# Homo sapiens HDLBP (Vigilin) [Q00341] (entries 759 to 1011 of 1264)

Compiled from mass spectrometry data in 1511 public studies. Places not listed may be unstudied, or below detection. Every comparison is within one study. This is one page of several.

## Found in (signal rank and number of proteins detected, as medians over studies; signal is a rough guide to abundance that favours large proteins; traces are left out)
- lymph node	rank 990 of 2000 (1 study)
- lung airway cells	rank 850 of 1500 (1 study)
- SeAx cells	rank 1300 of 3500 (1 study)
- visceral adipose tissue	rank 1100 of 2400 (2 studies, 1000 to 1100)
- embryo	rank 770 of 1200 (1 study)
- left atrial appendage	rank 1000 of 2200 (1 study)
- subcutaneous adipose tissue	rank 1400 of 3900 (2 studies, 1200 to 1600)
- gastric tumor tissue immune cells	rank 910 of 1600 (1 study)
- blastocyst	rank 1700 of 5800 (1 study)
- dentate gyrus	rank 1600 of 4900 (1 study)
- substantia nigra	rank 1600 of 5000 (2 studies, 1300 to 1900)
- jejunal enteroids	rank 1900 of 6700 (1 study)
- muscle-tendon tissue	rank 1200 of 3000 (1 study)
- glioblastoma stem cells	rank 1300 of 3400 (1 study)
- intrahepatic cholangiocarcinoma cell lines	rank 1200 of 2700 (1 study)
- LGG275 astrocytoma cells	rank 1700 of 5300 (1 study)
- urinary bladder	rank 1500 of 4600 (1 study)
- cerebral cortex	rank 1700 of 5500 (5 studies, 1400 to 3600)
- white matter	rank 1700 of 5200 (2 studies, 970 to 2400)
- mobilized peripheral blood CD34+ cells	rank 2100 of 8300 (1 study)
- induced regulatory T cells	rank 1400 of 3500 (1 study)
- lung alveoli	rank 980 of 1700 (1 study)
- aortic valve	rank 1500 of 3800 (1 study)
- urine	rank 1100 of 2300 (2 studies)
- femoral artery	rank 1400 of 3600 (1 study)
- frontal lobe	rank 1300 of 3000 (1 study)
- conventional CD4+ T cells	rank 1300 of 3000 (1 study)
- amniotic fluid cells	rank 1300 of 2700 (1 study)
- CD3+ T cells	rank 1300 of 3100 (1 study)
- CD8+ CAR-T cells	rank 1900 of 6400 (1 study)
- nasal secretions	rank 910 of 1400 (1 study)
- intermediate monocytes	rank 1600 of 4100 (1 study)
- alveoli	rank 920 of 1400 (1 study)
- OCI-AML2 cells	rank 1800 of 5200 (2 studies, 520 to 3000)
- cardiac microtissue	rank 1400 of 3300 (1 study)
- air-liquid interface bronchial epithelial cultures (Homo sapiens with Rhinovirus C)	rank 1100 of 1900 (1 study)
- jejunal enterocytes	rank 1900 of 6200 (1 study)
- HPB-ALL cells	rank 1400 of 3200 (1 study)
- NCI-H660 cells	rank 2400 of 9500 (1 study)
- platelets	rank 1500 of 3500 (3 studies, 1400 to 2100)
- cortical plate	rank 1300 of 2600 (1 study)
- uterine fluid	rank 1300 of 2400 (1 study)
- CD4+CCR6+ T cells	rank 1800 of 5000 (1 study)
- P12-ICHIKAWA cells	rank 1500 of 3300 (1 study)
- skeletal muscle	rank 1500 of 3200 (7 studies, 1100 to 2400)
- thoracic aorta	rank 2100 of 6800 (1 study)
- CD4+ CAR-T cells	rank 1900 of 5100 (1 study)
- peripheral blood leukocytes	rank 1700 of 4100 (1 study)
- mammary xenograft tumor (Homo sapiens with Mus musculus)	rank 2400 of 8100 (1 study)
- regulatory T cells	rank 1500 of 3100 (1 study)
- ALL-SIL cells	rank 1500 of 3300 (1 study)
- HCT-15 cells	rank 2000 of 5900 (2 studies, 770 to 3300)
- meninges	rank 1500 of 3100 (1 study)
- heart	rank 1700 of 4200 (3 studies, 1300 to 1900)
- dorsolateral prefrontal cortex	rank 1400 of 2800 (1 study)
- sputum	rank 1200 of 1800 (1 study)
- thymus	rank 1500 of 3100 (1 study)
- CD8+ T cells	rank 1500 of 2900 (1 study)
- imBMEP-A cells	rank 1700 of 3500 (1 study)
- interventricular septum	rank 2100 of 5400 (1 study)
- memory T cells	rank 2100 of 5500 (1 study)
- skull bone marrow	rank 1900 of 4300 (1 study)
- skeletal muscle fibers	rank 1400 of 2400 (1 study)
- gingival crevicular fluid (Homo sapiens with microbial community)	rank 1500 of 2500 (1 study)
- skin mast cells	rank 1600 of 2900 (1 study)
- myocardium	rank 1600 of 2800 (1 study)
- temporal cortex	rank 2200 of 4800 (2 studies, 1900 to 2500)
- adipose tissue mast cells	rank 1700 of 3000 (1 study)
- sensorimotor cortex	rank 1900 of 3200 (1 study)
- anterior lens capsule	rank 2500 of 5500 (1 study)
- brainstem	rank 2100 of 4000 (1 study)
- middle temporal gyrus	rank 1900 of 3200 (1 study)
- olfactory bulb	rank 1900 of 3000 (2 studies, 1800 to 2000)
- monocytes (Homo sapiens with Zika virus)	rank 1800 of 2800 (1 study)
- high-grade glioma	rank 2000 of 3500 (2 studies, 1400 to 2600)
- bone marrow	rank 2100 of 3800 (2 studies, 1300 to 3000)
- naive T cells	rank 2500 of 5400 (1 study)
- cerebellum	rank 2100 of 3700 (3 studies, 1600 to 2300)
- anus	rank 1800 of 2600 (1 study)
- right atrial appendage	rank 2200 of 3900 (1 study)
- KARPAS-45 cells	rank 2100 of 3400 (1 study)
- neutrophils	rank 2600 of 5000 (1 study)
- chronic lymphocytic leukemia cells	rank 2200 of 3400 (2 studies, 1700 to 2600)
- soleus muscle	rank 2500 of 4700 (2 studies, 1900 to 3200)
- blood neutrophils	rank 2500 of 4200 (4 studies, 1900 to 2600)
- intracellular in epithelial cells (Pseudomonas aeruginosa with Homo sapiens)	rank 2600 of 4200 (1 study)
- temporal artery	rank 2800 of 4200 (1 study)
- germinal vesicle oocytes	rank 3500 of 6000 (1 study)

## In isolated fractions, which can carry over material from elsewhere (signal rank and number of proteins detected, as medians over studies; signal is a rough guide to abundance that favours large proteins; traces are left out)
- fibroblasts, organelles	rank 27 of 6700 (1 study)
- fibroblasts, organelles (Homo sapiens with Murine respirovirus)	rank 29 of 6700 (1 study)
- SW1353 cells, ribosomes	rank 11 of 360 (1 study)
- HEK293T cells, gel filtration complex fractions	rank 24 of 1500 (1 study)
- fibroblasts, nucleus	rank 61 of 6600 (1 study)
- fibroblasts, nucleus (Homo sapiens with Murine respirovirus)	rank 63 of 6600 (1 study)
- PC-3 cells, membranes	rank 58 of 4600 (1 study)
- NCI-H358 cells in decellularized lung scaffold, extracellular matrix extract (Homo sapiens with Rattus norvegicus)	rank 77 of 3000 (1 study)
- Huh7 cells, cytoplasm	rank 120 of 5700 (1 study)
- HepG2 cells, mitochondria	rank 90 of 1700 (1 study)
- engineered vascular tissue, ECM-enriched extract (guanidine)	rank 220 of 7800 (1 study)
- RPE1 cells, chromatin	rank 170 of 4600 (1 study)
- liver, microsomes	rank 160 of 3800 (1 study)
- Huh7 cells, nucleus	rank 190 of 4200 (1 study)
- stomach, ultrafiltrate fraction (<10 kDa)	rank 65 of 410 (1 study)
- plasma cells, cell surface	rank 190 of 3500 (1 study)
- MIA PaCa-2 cells, membranes	rank 150 of 2300 (1 study)
- K562 cells, NP-40-soluble fraction	rank 260 of 5400 (1 study)
- angular gyrus, sarkosyl-insoluble fraction	rank 310 of 7500 (1 study)
- engineered vascular tissue, soluble extract	rank 340 of 8100 (1 study)
- HL-60 cells, nucleus	rank 140 of 1300 (1 study)
- HEK293F cells, sucrose cushion pellet	rank 170 of 2000 (1 study)
- foreskin fibroblasts, cytoplasm	rank 300 of 5900 (1 study)
- HBEC34-KT cells, culture medium	rank 290 of 5000 (1 study)
- HEK293 cells, soluble fraction	rank 270 of 4300 (1 study)
- BEAS-2B cells, nucleus	rank 260 of 3600 (1 study)
- HEK293F cells, cytoplasm	rank 330 of 5700 (1 study)
- IMR-90 cells, insoluble fraction	rank 380 of 7300 (1 study)
- MDA-MB-231 cells, sheddome supernatant	rank 210 of 2100 (1 study)
- cancer-associated fibroblasts, culture medium	rank 300 of 4100 (1 study)
- HNSCC cell lines, culture medium	rank 260 of 3000 (1 study)
- metastatic melanoma tissue, extracellular vesicles	rank 370 of 6000 (1 study)
- liver, low-speed pellet	rank 290 of 3600 (1 study)
- stomach, ultrafiltrate below 10 kDa	rank 200 of 1700 (1 study)
- retinal pigment epithelium, mitochondria-enriched fraction	rank 320 of 4100 (1 study)
- keratinocytes, integrin adhesion complexes	rank 190 of 1500 (1 study)
- NCI-H358 tumoroids, extracellular matrix extract	rank 260 of 2500 (1 study)
- RPE1 cells, DNA-protein cross-links	rank 240 of 2200 (1 study)
- fibroblasts, mitochondria	rank 250 of 2300 (1 study)
- brain, sarkosyl-insoluble fraction	rank 260 of 2500 (1 study)
- foreskin fibroblasts, nucleus	rank 360 of 4500 (1 study)
- pancreatic cancer cell lines, culture medium	rank 350 of 4100 (1 study)
- HEK293T cells, microsomes	rank 440 of 6400 (1 study)
- U2OS cells, microtubule-enriched residue	rank 300 of 2800 (1 study)
- iPSC-derived cardiac fibroblast matrix, decellularized extracellular matrix	rank 420 of 5700 (1 study)
- LNCaP cells, extracellular vesicles	rank 350 of 3800 (1 study)
- H69AR cells, membranes	rank 160 of 830 (1 study)
- HEK293F cells, microsomes	rank 340 of 3500 (1 study)
- Huh7 cells, polysomes	rank 180 of 990 (1 study)
- HEK293T cells, FUS droplets	rank 300 of 2400 (1 study)
- trophectoderm stem cells, nanovesicles	rank 280 of 2100 (1 study)
- K562 cells, lysosomal insoluble fraction	rank 370 of 3600 (1 study)
- lung cancer cell lines, culture medium	rank 400 of 4100 (1 study)
- substantia nigra pars compacta, neuromelanin granules	rank 220 of 1200 (1 study)
- HEK293 cells, cytosol	rank 300 of 2200 (2 studies, 40 to 570)
- colorectal cancer cell lines, culture medium	rank 420 of 4100 (1 study)
- iPSC-derived motor neurons, synaptosomes	rank 380 of 3300 (1 study)
- fibroblasts, mitochondria-enriched membranes	rank 370 of 3100 (1 study)
- naive pluripotent stem cells, chromatin	rank 520 of 5600 (1 study)
- BJ fibroblasts, protein aggregates	rank 270 of 1500 (1 study)
- pancreatic stellate cells, culture medium	rank 320 of 2100 (1 study)
- seminal plasma, extracellular vesicles	rank 330 of 2200 (1 study)
- HEK293 cells, polysome fractions 11-20	rank 340 of 2300 (1 study)
- Huh7 cells, polysomes (Homo sapiens with Zika virus)	rank 220 of 960 (1 study)
- iPSC-derived astrocytes, extracellular vesicles (Homo sapiens with JC polyomavirus)	rank 440 of 3600 (1 study)
- Huh7 cells, polysomes (Homo sapiens with Poliovirus)	rank 240 of 990 (1 study)
- HEK293F cells, nucleus	rank 560 of 5100 (1 study)
- HFFF-TERT fibroblasts, cell surface	rank 270 of 1200 (1 study)
- spinal cord, synaptoneurosomes	rank 580 of 5500 (1 study)
- liver, RIPA-insoluble fraction	rank 310 of 1600 (1 study)
- glioblastoma cells, mitochondria-associated membranes	rank 690 of 7500 (1 study)
- HEK293 cells, nucleoplasm	rank 490 of 3700 (2 studies, 440 to 530)
- HF-TERT fibroblasts, cell surface (Homo sapiens with human cytomegalovirus)	rank 340 of 1700 (1 study)
- placenta, extracellular matrix	rank 270 of 1100 (1 study)
- cancer-associated myofibroblasts, culture medium	rank 260 of 1000 (1 study)
- BEAS-2B cells, cytoplasm	rank 520 of 3800 (1 study)
- HCT116 cells, nucleus	rank 500 of 3500 (3 studies, 180 to 620)
- HCT116 cells, cytoplasm	rank 460 of 3000 (2 studies, 360 to 560)
- fibroblasts, cytosol	rank 670 of 6100 (1 study)
- A549 cells, nucleus	rank 340 of 1500 (1 study)
- OVCAR-8 cells, cell surface	rank 320 of 1300 (1 study)
- IMR-90 cells, lysosomes	rank 320 of 1300 (1 study)
- kidney organoids, cellular fraction	rank 580 of 4100 (1 study)
- MIHA cells, extracellular vesicles	rank 390 of 1800 (1 study)
- brain microvascular endothelial cells, extracellular vesicles	rank 510 of 2900 (1 study)
- AC16 cells, extracellular vesicles	rank 430 of 2000 (1 study)
- kidney organoids, extracellular matrix	rank 560 of 3500 (1 study)
- cerebral cortex, microvessels	rank 740 of 6100 (1 study)
- Jurkat cells, nucleus	rank 420 of 1900 (1 study)
- cerebral cortex, synaptoneurosomes	rank 700 of 5400 (1 study)
- C-33 A cells, cytoplasm	rank 460 of 2300 (1 study)
- iPSC-derived astrocytes, extracellular vesicles	rank 600 of 3600 (1 study)
- rhabdomyosarcoma cells, membranes	rank 670 of 4500 (1 study)
- PC-3 cells, extracellular vesicles	rank 610 of 3600 (1 study)
- IMR-90 cells, soluble fraction	rank 860 of 7100 (1 study)
- SiHa cells, cytoplasm	rank 480 of 2200 (1 study)
- KBM-7 cells, chromatin	rank 600 of 3200 (1 study)
- HUVEC, extracellular matrix deposit	rank 440 of 1700 (1 study)
- trophectoderm stem cells, extracellular vesicles	rank 510 of 2300 (1 study)
- SH-SY5Y cells, mitochondria	rank 590 of 3000 (1 study)
- LAPC-4 cells, extracellular vesicles	rank 830 of 5600 (1 study)
- vascular smooth muscle cells, extracellular vesicles	rank 690 of 3900 (1 study)
- aorta, heparin cation exchange peak	rank 480 of 1900 (1 study)
- virions (Human betaherpesvirus 5 with Homo sapiens)	rank 540 of 2300 (2 studies, 480 to 580)
- virions (Zaire ebolavirus with Homo sapiens)	rank 660 of 3300 (1 study)
- HEK293 cells, mitochondria	rank 670 of 3400 (5 studies, 240 to 1200)
- SUIT-2 cells, culture medium	rank 500 of 1900 (1 study)
- Expi293F cells, extracellular vesicles	rank 620 of 2900 (1 study)
- AMO-1 cells, cell surface	rank 540 of 2200 (1 study)
- MRC-5 cells, membranes	rank 610 of 2800 (1 study)
- HEK293T cells, extracellular vesicles	rank 670 of 3400 (2 studies, 640 to 700)
- MDA-MB-231 cells, nucleus	rank 800 of 4600 (1 study)
- MCF-7 cells, extracellular vesicles	rank 570 of 2300 (2 studies, 500 to 650)
- MDA-MB-231 cells, membranes	rank 790 of 4300 (1 study)
- U2OS cells, nucleus	rank 580 of 2300 (2 studies, 430 to 720)
- bronchial epithelial cells, mucus	rank 780 of 4000 (1 study)
- iPSC-derived cortical neurons, insoluble fraction	rank 710 of 3200 (1 study)
- HEK293 cells, polysome fractions 9-10	rank 680 of 2900 (1 study)
- HIPEC cells, extracellular vesicles (Homo sapiens with Human betaherpesvirus 5)	rank 600 of 2300 (1 study)
- aorta, whole extract	rank 560 of 2000 (1 study)
- HEK293 cells, exported nanoparticle-condensate complexes	rank 640 of 2500 (1 study)
- myoblasts, membranes	rank 710 of 3000 (1 study)
- HIPEC cells, extracellular vesicles	rank 620 of 2200 (1 study)
- nasal epithelial cells, mucus	rank 850 of 4000 (1 study)
- frontal cortex, sarkosyl-insoluble fraction	rank 630 of 2100 (1 study)
- appendix, lysosome-enriched fraction	rank 630 of 2100 (1 study)
- HUVEC, culture medium	rank 770 of 3100 (1 study)
- HEK293F cells, cytosol	rank 750 of 2900 (1 study)
- PANC-1 cells, extracellular vesicles	rank 710 of 2500 (1 study)
- MIA PaCa-2 cells, culture medium	rank 720 of 2500 (1 study)
- HAP1 cells, mitochondria	rank 750 of 2700 (1 study)
- PNT2 cells, membranes	rank 790 of 3000 (1 study)
- HEK293 cells, chromatin	rank 970 of 4500 (1 study)
- umbilical vein endothelial cells, mitochondria	rank 800 of 2900 (1 study)
- A549 cells, early endosomes (Homo sapiens with Influenza A virus)	rank 1300 of 7400 (1 study)
- H1299 cells, nuclear inclusions	rank 910 of 3300 (1 study)
- 16HBE14o- cells, microvesicles	rank 1000 of 3800 (1 study)
- brain white matter, myelin	rank 1100 of 4600 (1 study)
- HEK293 cells, Sarkosyl-soluble fraction	rank 960 of 3300 (1 study)
- K562 cells, lysosomes	rank 1000 of 3700 (1 study)
- pancreatic cancer cell lines, cell surface	rank 1000 of 3600 (1 study)
- HCT116 cells, membranes	rank 1100 of 3800 (1 study)
- BLaER1 cells, chromatin	rank 1300 of 4800 (1 study)
- Jurkat cells, extracellular vesicles	rank 1300 of 4600 (1 study)
- MDA-MB-231 cells, cytosol	rank 1300 of 4200 (1 study)
- A549 cells, late endosomes (Homo sapiens with Influenza A virus)	rank 1700 of 7200 (1 study)
- LS1034 cells, culture medium	rank 1500 of 5700 (1 study)
- NGP cells, plasma membrane	rank 1600 of 5500 (1 study)

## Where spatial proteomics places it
- nucleus	NCI-H1975 cells, NCI-H727 cells, MRC-5 cells

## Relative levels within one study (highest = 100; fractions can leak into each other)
- pleura cancer cell lines 100, soft tissue cancer cell lines 95, thyroid cancer cells 87, central nervous system cancer cell lines 82, down to haematopoietic and lymphoid cancer cell lines 37
- hCMEC/D3 cells crude membranes 100, HBMEC/ciB cells crude membranes 74, hCMEC/D3 cells plasma membrane 60, HBMEC/ciB cells plasma membrane 49
- fractions of HEK293 cells: whole 100, cytosol 84, crude membranes 81, plasma membrane 15
- hepatocytes 100, hepatic stellate cells 94, liver sinusoidal endothelial cells 52, Kupffer cells 11
- foreskin fibroblasts 100, embryoid bodies 45, induced pluripotent stem cells 45
- HT-29 cells 100, induced pluripotent stem cells 71, RKO cells 53
- foreskin fibroblasts 100, embryonic stem cells 48, embryoid bodies 43
- foreskin fibroblasts 100, embryoid bodies 57, embryonic stem cells 50
- Mono-Mac-6 cells 100, MM6 cells 98, THP-1 cells 89, SIG-M5 cells 78, down to ME-1 cells 38
- G-361 cells 100, RPMI-7951 cells 95, SH-4 cells 75, SK-MEL-1 cells 61, down to A375 cells 42
- foreskin fibroblasts 100, 2102Ep cells 53, embryonic stem cells 35
- PNT2 cells membranes 100, SK-BR-3 cells membranes 81, Caco-2 cells membranes 23
- HFE cells 100, NUGC cells 56, MKN cells 48
- iPSC-derived endothelial cells 100, HUVEC 65, induced pluripotent stem cells 28
- fractions of trophectoderm stem cells: whole 100, nanovesicles 47, extracellular vesicles 31
- CAL-33 cells 100, SK-N-AS cells 86, HEK293T cells 74, Jurkat cells 31